Title: ACSM5 (Acyl-coenzyme A synthetase ACSM5, mitochondrial) in Homo sapiens [Q6NUN0]

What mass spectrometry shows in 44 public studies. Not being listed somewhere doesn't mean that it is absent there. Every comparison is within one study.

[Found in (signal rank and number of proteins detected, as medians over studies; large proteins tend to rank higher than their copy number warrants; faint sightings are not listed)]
- hepatocytes | #500 of 3500 (7 studies, 360 to 650)
- primary hepatocytes | #600 of 4900 (3 studies, 530 to 800)
- liver spheroids | #670 of 3700 (2 studies, 570 to 780)
- hepatocyte spheroids | #690 of 3200 (3 studies, 540 to 860)
- liver | #920 of 4700 (19 studies, middle half 750 to 1300)
- metastatic pancreatic ductal adenocarcinoma tumor | #2300 of 7000 (1 study)
- subcutaneous adipose tissue | #1900 of 3900 (1 study)
- kidney tubules | #2200 of 5000 (1 study)
- kidney tubulointerstitium | #3000 of 6800 (1 study)
- kidney cortex | #3000 of 6200 (1 study)
- thoracic aorta | #3200 of 6800 (1 study)
- synovial membrane | #4600 of 7000 (1 study)

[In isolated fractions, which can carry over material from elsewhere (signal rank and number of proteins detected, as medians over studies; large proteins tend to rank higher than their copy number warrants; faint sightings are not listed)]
- liver, mitochondria | #97 of 520 (1 study)
- liver, low-speed pellet | #850 of 3600 (1 study)

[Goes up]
- IFN-γ (24 h) vs no IFN-γ, both with PTP4A1 siRNA [human NCI-H1944 lung adenocarcinoma cells]: 1.6x (n=3)
- IFN-γ (48 h) vs no IFN-γ, both with PTP4A1 siRNA [human NCI-H1944 lung adenocarcinoma cells]: 1.4x (n=3)

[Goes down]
- iPSC 201B7 vs parental dermal fibroblasts [human induced pluripotent stem cells 201B7 vs human dermal fibroblasts HDF1388 in culture]: 4.9x (n=3)
- hepatocellular carcinoma tumor vs adjacent non-tumor tissue [liver tissue from patients with hepatocellular carcinoma]: 5.3x (n=124)
- hepatocellular carcinoma tumor vs matched adjacent non-tumor tissue [liver tissue of hepatocellular carcinoma patients]: 11x (n=8)
- lymphocyte-rich hepatocellular carcinoma vs adjacent normal tissue [formalin-fixed paraffin-embedded liver tissue from patients with hepatocellular carcinoma]: 2.2x (n=13)
- hepatocellular carcinoma tumor vs adjacent non-tumorous liver [immune cell-depleted cell pellets (tumor, hepatocyte and stromal cells) from liver tissue of patients with hepatocellular carcinoma]: 2x (n=29)
- severe alcohol-related hepatitis vs healthy liver [RIPA-soluble protein fraction of human liver tissue]: 3.3x (n=11)
- squamous cell carcinoma vs adenocarcinoma [early-stage non-small cell lung cancer tumours]: 1.4x (n=32)

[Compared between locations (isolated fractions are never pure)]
- primary adipocytes vs stromal vascular fraction [Homo sapiens]: 1.9x higher (n=7)
- hepatic stellate cells vs hepatocytes [Homo sapiens]: quantified only in Hepatocytes (n=3)
- liver sinusoidal endothelial cells vs hepatocytes [Homo sapiens]: quantified only in Hepatocytes (n=3)